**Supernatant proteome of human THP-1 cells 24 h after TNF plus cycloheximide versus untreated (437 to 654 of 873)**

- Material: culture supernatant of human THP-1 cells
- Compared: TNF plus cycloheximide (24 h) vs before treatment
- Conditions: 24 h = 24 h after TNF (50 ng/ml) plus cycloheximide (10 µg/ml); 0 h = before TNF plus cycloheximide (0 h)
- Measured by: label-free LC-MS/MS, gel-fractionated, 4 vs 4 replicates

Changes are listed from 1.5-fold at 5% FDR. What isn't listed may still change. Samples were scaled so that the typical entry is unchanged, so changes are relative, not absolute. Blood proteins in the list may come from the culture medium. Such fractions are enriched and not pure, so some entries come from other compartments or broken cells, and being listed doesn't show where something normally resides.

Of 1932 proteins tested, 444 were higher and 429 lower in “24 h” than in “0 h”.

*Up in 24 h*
CHD4 (Chromodomain-helicase-DNA-binding protein 4): 2.3-fold, 4/4 agree; PTPA (Serine/threonine-protein phosphatase 2A activator): 2.3-fold, 4/4 agree; COPS5 (COP9 signalosome complex subunit 5): 2.3-fold, 4/4 agree; BCLAF1 (Bcl-2-associated transcription factor 1): 2.3-fold, 4/4 agree; G3BP2 (Ras GTPase-activating protein-binding protein 2): 2.3-fold, 4/4 agree; HLA-A (HLA class I histocompatibility antigen, A alpha chain): 2.2-fold, 4/4 agree; DCTN1 (Dynactin subunit 1): 2.2-fold, 4/4 agree; STK26/STK25 (Serine/threonine-protein kinase 26): 2.2-fold, 4/4 agree; G3BP1 (Ras GTPase-activating protein-binding protein 1): 2.2-fold, 4/4 agree; VAMP7 (Vesicle-associated membrane protein 7): 2.2-fold, 4/4 agree; GNAI2 (Guanine nucleotide-binding protein G(i) subunit alpha-2): 2.2-fold, 4/4 agree; ADSL (Adenylosuccinate lyase): 2.2-fold, 4/4 agree; LSM8 (U6 snRNA-associated Sm-like protein LSm8): 2.2-fold, 4/4 agree; LMNA (Prelamin-A/C): 2.2-fold, 4/4 agree; MACROH2A1 (Core histone macro-H2A.1): 2.2-fold, 4/4 agree; LSM7 (U6 snRNA-associated Sm-like protein LSm7): 2.2-fold, 4/4 agree; SEPTIN6 (Septin-6): 2.2-fold, 4/4 agree.
RAC1 (Ras-related C3 botulinum toxin substrate 1): 2.1-fold, 4/4 agree; STAM (Signal transducing adapter molecule 1): 2.1-fold, 4/4 agree; ATP5MF (ATP synthase F(0) complex subunit f, mitochondrial): 2.1-fold, 3/3 agree; AP1B1 (AP-1 complex subunit beta-1): 2.1-fold, 4/4 agree; ATP1A1 (Sodium/potassium-transporting ATPase subunit alpha-1): 2.1-fold, 4/4 agree; FOCAD (Focadhesin): 2.1-fold, 4/4 agree; CORO1C (Coronin-1C): 2.1-fold, 4/4 agree; SUPT16H (FACT complex subunit SPT16): 2.1-fold, 4/4 agree; SUPT5H (Transcription elongation factor SPT5): 2.1-fold, 4/4 agree; NUDCD3 (NudC domain-containing protein 3): 2.1-fold, 4/4 agree; UFM1 (Ubiquitin-fold modifier 1): 2.1-fold, 4/4 agree; RAD23A (UV excision repair protein RAD23 homolog A): 2.1-fold, 4/4 agree; LCP1 (Plastin-2): 2.1-fold, 4/4 agree; UBE2V1 (Ubiquitin-conjugating enzyme E2 variant 1): 2.1-fold, 4/4 agree; CAND1 (Cullin-associated NEDD8-dissociated protein 1): 2.1-fold, 4/4 agree; RRM2 (Ribonucleoside-diphosphate reductase subunit M2): 2.1-fold, 4/4 agree; SRSF1 (Serine/arginine-rich splicing factor 1): 2.1-fold, 4/4 agree.
CHORDC1 (Cysteine and histidine-rich domain-containing protein 1): 2.1-fold, 4/4 agree; GNA13 (Guanine nucleotide-binding protein subunit alpha-13): 2-fold, 4/4 agree; PSIP1 (PC4 and SFRS1-interacting protein): 2-fold, 4/4 agree; STOM (Stomatin): 2-fold, 4/4 agree; DDAH1 (N(G),N(G)-dimethylarginine dimethylaminohydrolase 1): 2-fold, 4/4 agree; AP2A1 (AP-2 complex subunit alpha-1): 2-fold, 4/4 agree; CYCS (Cytochrome c): 2-fold, 4/4 agree; CANX (Calnexin): 2-fold, 4/4 agree; UBAP2L (Ubiquitin-associated protein 2-like): 2-fold, 4/4 agree; PTPRS (Receptor-type tyrosine-protein phosphatase S): 2-fold, 4/4 agree; PLCG2 (1-phosphatidylinositol 4,5-bisphosphate phosphodiesterase gamma-2): 2-fold, 4/4 agree; SMARCC1 (SWI/SNF complex subunit SMARCC1): 2-fold, 4/4 agree; DDB1 (DNA damage-binding protein 1): 2-fold, 4/4 agree; NAA50 (N-alpha-acetyltransferase 50): 2-fold, 3/3 agree; IPO7 (Importin-7): 2-fold, 4/4 agree; SNRPB/SNRPN (Small nuclear ribonucleoprotein-associated proteins B and B'): 2-fold, 4/4 agree; PPP5C (Serine/threonine-protein phosphatase 5): 2-fold, 4/4 agree.
PEPD (Xaa-Pro dipeptidase): 2-fold, 4/4 agree; TBCA (Tubulin-specific chaperone A): 2-fold, 4/4 agree; ABHD14B (Putative protein-lysine deacylase ABHD14B): 2-fold, 4/4 agree; FASN (Fatty acid synthase): 2-fold, 4/4 agree; EPB41L2 (Band 4.1-like protein 2): 2-fold, 4/4 agree; AP3D1 (AP-3 complex subunit delta-1): 2-fold, 4/4 agree; SUMO1 (Small ubiquitin-related modifier 1): 2-fold, 4/4 agree; DDX21 (Nucleolar RNA helicase 2): 2-fold, 4/4 agree; ARHGDIB (Rho GDP-dissociation inhibitor 2): 2-fold, 4/4 agree; SF3A1 (Splicing factor 3A subunit 1): 2-fold, 4/4 agree; DDX17 (Probable ATP-dependent RNA helicase DDX17): 2-fold, 4/4 agree; CYFIP1 (Cytoplasmic FMR1-interacting protein 1): 2-fold, 4/4 agree; CPSF1 (Cleavage and polyadenylation specificity factor subunit 1): 2-fold, 4/4 agree; G6PD (Glucose-6-phosphate 1-dehydrogenase): 2-fold, 4/4 agree; HEBP1 (Heme-binding protein 1): 2-fold, 4/4 agree; ABRACL (Costars family protein ABRACL): 2-fold, 4/4 agree; EPHA7 (Ephrin type-A receptor 7): 2-fold, 4/4 agree.
IPO5 (Importin-5): 1.9-fold, 4/4 agree; SRSF2 (Serine/arginine-rich splicing factor 2): 1.9-fold, 4/4 agree; PSPH (Phosphoserine phosphatase): 1.9-fold, 4/4 agree; SLTM (SAFB-like transcription modulator): 1.9-fold, 4/4 agree; BIN2 (Bridging integrator 2): 1.9-fold, 4/4 agree; VPS35 (Vacuolar protein sorting-associated protein 35): 1.9-fold, 4/4 agree; THOP1 (Thimet oligopeptidase): 1.9-fold, 4/4 agree; TFG (Protein TFG): 1.9-fold, 4/4 agree; USP14 (Ubiquitin carboxyl-terminal hydrolase 14): 1.9-fold, 4/4 agree; TBL1XR1 (F-box-like/WD repeat-containing protein TBL1XR1): 1.9-fold, 4/4 agree; PRMT5 (Protein arginine N-methyltransferase 5): 1.9-fold, 4/4 agree; XPO4 (Exportin-4): 1.9-fold, 4/4 agree; PNPO (Pyridoxine-5'-phosphate oxidase): 1.9-fold, 4/4 agree; RPL10A (Large ribosomal subunit protein uL1): 1.9-fold, 4/4 agree; TERF2IP (Telomeric repeat-binding factor 2-interacting protein 1): 1.9-fold, 4/4 agree; NRDC (Nardilysin): 1.9-fold, 4/4 agree; ANXA5 (Annexin A5): 1.9-fold, 4/4 agree.
ADD1 (Alpha-adducin): 1.9-fold, 3/3 agree; MLEC (Malectin): 1.9-fold, 4/4 agree; LMNB1 (Lamin-B1): 1.9-fold, 4/4 agree; PGM1 (Phosphoglucomutase-1): 1.9-fold, 4/4 agree; CDC5L (Cell division cycle 5-like protein): 1.9-fold, 4/4 agree; VAPA (Vesicle-associated membrane protein-associated protein A): 1.9-fold, 4/4 agree; NAPRT (Nicotinate phosphoribosyltransferase): 1.9-fold, 4/4 agree; NT5C2 (Cytosolic purine 5'-nucleotidase): 1.9-fold, 4/4 agree; SMC3 (Structural maintenance of chromosomes protein 3): 1.9-fold, 4/4 agree; AK2 (Adenylate kinase 2, mitochondrial): 1.9-fold, 4/4 agree; TXN (Thioredoxin): 1.9-fold, 4/4 agree; PGM2 (Phosphopentomutase): 1.9-fold, 4/4 agree; ANXA4 (Annexin A4): 1.9-fold, 4/4 agree; DNAJC9 (DnaJ homolog subfamily C member 9): 1.9-fold, 4/4 agree; UFD1 (Ubiquitin recognition factor in ER-associated degradation protein 1): 1.9-fold, 4/4 agree; MTA2 (Metastasis-associated protein MTA2): 1.9-fold, 4/4 agree; SFPQ (Splicing factor, proline- and glutamine-rich): 1.9-fold, 4/4 agree.
PARP1 (Poly [ADP-ribose] polymerase 1): 1.8-fold, 4/4 agree; ELAVL1 (ELAV-like protein 1): 1.8-fold, 4/4 agree; COPG1 (Coatomer subunit gamma-1): 1.8-fold, 4/4 agree; MATR3 (Matrin-3): 1.8-fold, 4/4 agree; PDS5A (Sister chromatid cohesion protein PDS5 homolog A): 1.8-fold, 4/4 agree; CPSF7 (Cleavage and polyadenylation specificity factor subunit 7): 1.8-fold, 4/4 agree; NOP10 (H/ACA ribonucleoprotein complex subunit 3): 1.8-fold, 4/4 agree.

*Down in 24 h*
TUBA4A (Tubulin alpha-4A chain): 2.6-fold, 4/4 agree; IGF2BP1 (Insulin-like growth factor 2 mRNA-binding protein 1): 2.6-fold, 3/3 agree; YBX3 (Y-box-binding protein 3): 2.6-fold, 4/4 agree; ARG1 (Arginase-1): 2.6-fold, 4/4 agree; ACAA2 (3-ketoacyl-CoA thiolase, mitochondrial): 2.6-fold, 4/4 agree; C4A/C4B (Complement C4-A): 2.6-fold, 4/4 agree; RCN1 (Reticulocalbin-1): 2.6-fold, 4/4 agree; TP53RK (EKC/KEOPS complex subunit TP53RK): 2.6-fold, 4/4 agree; SEC24D (Protein transport protein Sec24D): 2.6-fold, 3/3 agree; SQOR (Sulfide:quinone oxidoreductase, mitochondrial): 2.6-fold, 3/3 agree; CTSC (Dipeptidyl peptidase 1): 2.6-fold, 4/4 agree; COL6A1 (Collagen alpha-1(VI) chain): 2.6-fold, 4/4 agree.
RFC3 (Replication factor C subunit 3): 2.6-fold, 4/4 agree; MAPRE2 (Microtubule-associated protein RP/EB family member 2): 2.6-fold, 4/4 agree; USP4 (Ubiquitin carboxyl-terminal hydrolase 4): 2.5-fold, 3/3 agree; BID (BH3-interacting domain death agonist): 2.5-fold, 4/4 agree; NUDT1 (Oxidized purine nucleoside triphosphate hydrolase): 2.5-fold, 4/4 agree; CNN3 (Calponin-3): 2.5-fold, 4/4 agree; PSMA6 (Proteasome subunit alpha type-6): 2.5-fold, 4/4 agree; FANCI (Fanconi anemia group I protein): 2.5-fold, 4/4 agree; RFK (Riboflavin kinase): 2.5-fold, 4/4 agree; BLMH (Bleomycin hydrolase): 2.5-fold, 4/4 agree; SDHB (Succinate dehydrogenase [ubiquinone] iron-sulfur subunit, mitochondrial): 2.5-fold, 4/4 agree; PPIF (Peptidyl-prolyl cis-trans isomerase F, mitochondrial): 2.5-fold, 4/4 agree.
GSTM2 (Glutathione S-transferase Mu 2): 2.5-fold, 2/2 agree; C3 (Complement C3): 2.4-fold, 4/4 agree; APRT (Adenine phosphoribosyltransferase): 2.4-fold, 4/4 agree; LAMB1 (Laminin subunit beta-1): 2.4-fold, 4/4 agree; SPC25 (Kinetochore protein Spc25): 2.4-fold, 3/3 agree; SRP19 (Signal recognition particle 19 kDa protein): 2.4-fold, 4/4 agree; NADK2 (NAD kinase 2, mitochondrial): 2.4-fold, 3/3 agree; RNASE2 (Non-secretory ribonuclease): 2.4-fold, 4/4 agree; CHCHD2/CHCHD2P9 (Coiled-coil-helix-coiled-coil-helix domain-containing protein 2): 2.3-fold, 4/4 agree; RABIF (Guanine nucleotide exchange factor MSS4): 2.3-fold, 3/3 agree; SNX3 (Sorting nexin-3): 2.3-fold, 4/4 agree; RPL14 (Large ribosomal subunit protein eL14): 2.3-fold, 4/4 agree.
EMG1 (Ribosomal RNA small subunit methyltransferase NEP1): 2.3-fold, 4/4 agree; MTHFD2 (Bifunctional methylenetetrahydrofolate dehydrogenase/cyclohydrolase, mitochondrial): 2.3-fold, 3/3 agree; CSE1L (Exportin-2): 2.3-fold, 4/4 agree; PGD (6-phosphogluconate dehydrogenase, decarboxylating): 2.3-fold, 4/4 agree; BCCIP (BRCA2 and CDKN1A-interacting protein): 2.3-fold, 4/4 agree; LANCL2 (LanC-like protein 2): 2.3-fold, 3/3 agree; PSMD1 (26S proteasome non-ATPase regulatory subunit 1): 2.3-fold, 4/4 agree; CHMP4B (Charged multivesicular body protein 4b): 2.3-fold, 4/4 agree; PYGL (Glycogen phosphorylase, liver form): 2.3-fold, 4/4 agree; ACAT1 (Acetyl-CoA acetyltransferase, mitochondrial): 2.3-fold, 4/4 agree; ATXN10 (Ataxin-10): 2.3-fold, 4/4 agree; DYNLT1 (Dynein light chain Tctex-type 1): 2.3-fold, 4/4 agree.
PRDX4 (Peroxiredoxin-4): 2.3-fold, 4/4 agree; HPF1 (Histone PARylation factor 1): 2.3-fold, 4/4 agree; SKIC2 (Superkiller complex protein 2): 2.3-fold, 3/3 agree; NUDCD2 (NudC domain-containing protein 2): 2.3-fold, 4/4 agree; ANP32E (Acidic leucine-rich nuclear phosphoprotein 32 family member E): 2.2-fold, 4/4 agree; SAP18 (Histone deacetylase complex subunit SAP18): 2.2-fold, 4/4 agree; STAT4 (Signal transducer and activator of transcription 4): 2.2-fold, 2/2 agree; CSNK2B (Casein kinase II subunit beta): 2.2-fold, 4/4 agree; GOLM1 (Golgi membrane protein 1): 2.2-fold, 4/4 agree; PAFAH1B1 (Platelet-activating factor acetylhydrolase IB subunit beta): 2.2-fold, 4/4 agree; ABCF1 (ATP-binding cassette sub-family F member 1): 2.2-fold, 4/4 agree; KNTC1 (Kinetochore-associated protein 1): 2.2-fold, 2/2 agree.
PSMC6 (26S proteasome regulatory subunit 10B): 2.2-fold, 4/4 agree; CTSS (Cathepsin S): 2.2-fold, 4/4 agree; GART (Trifunctional purine biosynthetic protein adenosine-3): 2.2-fold, 4/4 agree; RANBP1 (Ran-specific GTPase-activating protein): 2.2-fold, 4/4 agree; YBX1 (Y-box-binding protein 1): 2.2-fold, 4/4 agree; KCTD12 (BTB/POZ domain-containing protein KCTD12): 2.2-fold, 4/4 agree; RNASET2 (Ribonuclease T2): 2.1-fold, 4/4 agree; ASF1B (Histone chaperone ASF1B): 2.1-fold, 4/4 agree; BAX (Apoptosis regulator BAX): 2.1-fold, 4/4 agree; EIF4H (Eukaryotic translation initiation factor 4H): 2.1-fold, 4/4 agree; RPL13 (Large ribosomal subunit protein eL13): 2.1-fold, 4/4 agree; PTGES3 (Prostaglandin E synthase 3): 2.1-fold, 4/4 agree.
NPEPPS (Puromycin-sensitive aminopeptidase): 2.1-fold, 4/4 agree; MPST (3-mercaptopyruvate sulfurtransferase): 2.1-fold, 3/3 agree; EEF2 (Elongation factor 2): 2.1-fold, 4/4 agree; AGA (N(4)-(beta-N-acetylglucosaminyl)-L-asparaginase): 2.1-fold, 4/4 agree; SNX5 (Sorting nexin-5): 2.1-fold, 4/4 agree; FAM98B (Protein FAM98B): 2.1-fold, 4/4 agree; ALDH9A1 (4-trimethylaminobutyraldehyde dehydrogenase): 2.1-fold, 4/4 agree; AHCY (Adenosylhomocysteinase): 2.1-fold, 4/4 agree; ACTR3 (Actin-related protein 3): 2.1-fold, 4/4 agree; ADSS2 (Adenylosuccinate synthetase isozyme 2): 2.1-fold, 4/4 agree; QTRT1 (Queuine tRNA-ribosyltransferase catalytic subunit 1): 2.1-fold, 4/4 agree; DBN1 (Drebrin): 2.1-fold, 4/4 agree.
RRBP1 (Ribosome-binding protein 1): 2.1-fold, 4/4 agree; ADK (Adenosine kinase): 2.1-fold, 4/4 agree; TRIM28 (Transcription intermediary factor 1-beta): 2.1-fold, 4/4 agree; KIF23 (Kinesin-like protein KIF23): 2.1-fold, 4/4 agree; PSMD8 (26S proteasome non-ATPase regulatory subunit 8): 2.1-fold, 4/4 agree; PTPN7 (Tyrosine-protein phosphatase non-receptor type 7): 2.1-fold, 3/3 agree; TST (Thiosulfate sulfurtransferase): 2.1-fold, 2/2 agree; UBE2C (Ubiquitin-conjugating enzyme E2 C): 2-fold, 4/4 agree; MCM3 (DNA replication licensing factor MCM3): 2-fold, 4/4 agree; AGT (Angiotensinogen): 2-fold, 4/4 agree; FEN1 (Flap endonuclease 1): 2-fold, 4/4 agree; RPL18 (Large ribosomal subunit protein eL18): 2-fold, 4/4 agree.
NUP205 (Nuclear pore complex protein Nup205): 2-fold, 4/4 agree; KIF5A (Kinesin heavy chain isoform 5A): 2-fold, 2/2 agree; AEBP1 (Adipocyte enhancer-binding protein 1): 2-fold, 4/4 agree; BDH2 (Dehydrogenase/reductase SDR family member 6): 2-fold, 4/4 agree; TUBB6 (Tubulin beta-6 chain): 2-fold, 4/4 agree; MAN2B2 (Epididymis-specific alpha-mannosidase): 2-fold, 4/4 agree; PAFAH1B3 (Platelet-activating factor acetylhydrolase IB subunit alpha1): 2-fold, 4/4 agree; ATRN (Attractin): 2-fold, 4/4 agree; ECHS1 (Enoyl-CoA hydratase, mitochondrial): 2-fold, 4/4 agree; PSMD14 (26S proteasome non-ATPase regulatory subunit 14): 2-fold, 4/4 agree; ACTG1 (Actin, cytoplasmic 2): 2-fold, 4/4 agree; CTBP1 (C-terminal-binding protein 1): 2-fold, 3/3 agree.
TUBB4B (Tubulin beta-4B chain): 2-fold, 4/4 agree.